NPLOC4, NPL4 homolog, ubiquitin recognition factor in Bos taurus

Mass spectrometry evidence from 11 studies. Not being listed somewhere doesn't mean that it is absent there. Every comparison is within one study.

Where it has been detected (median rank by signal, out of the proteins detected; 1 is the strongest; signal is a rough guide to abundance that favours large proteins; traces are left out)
- MDBK cells (Bos taurus with Caprine alphaherpesvirus 1): rank 910 of 3100 (1 study)
- MDBK cells: rank 1000 of 3100 (1 study)
- submandibular gland: rank 1200 of 3100 (1 study)
- testis: rank 1500 of 4400 (1 study)
- myoblasts: rank 1600 of 4800 (1 study)
- anterior pituitary: rank 1500 of 3800 (1 study)
- kidney: rank 1800 of 5200 (1 study)
- granulosa cells: rank 1800 of 4100 (1 study)
- arcuate nucleus: rank 2100 of 4300 (1 study)
- rumen epithelium: rank 1800 of 3000 (1 study)

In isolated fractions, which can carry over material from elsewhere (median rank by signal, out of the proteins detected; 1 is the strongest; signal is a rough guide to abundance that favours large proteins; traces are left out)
- lens cortex, insoluble fraction: rank 360 of 1200 (1 study)

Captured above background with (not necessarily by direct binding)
- immunoprecipitates from bovine testis; anti-alpha4s pull-down vs OX8 control antibody pull-down: 3.2-fold (n=4)